NP_001278998.1, 26S proteasome regulatory subunit 8, Gallus gallus

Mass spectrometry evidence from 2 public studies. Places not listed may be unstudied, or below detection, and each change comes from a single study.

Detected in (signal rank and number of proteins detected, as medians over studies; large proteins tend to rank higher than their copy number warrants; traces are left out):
• DF-1 cells; no. 270 of 2800 (1 study)
• DF-1 cells (Gallus gallus with Infectious bursal disease virus); no. 380 of 2900 (1 study)
• upper beak epithelium; no. 450 of 1500 (1 study)
• egg tooth; no. 470 of 1400 (1 study)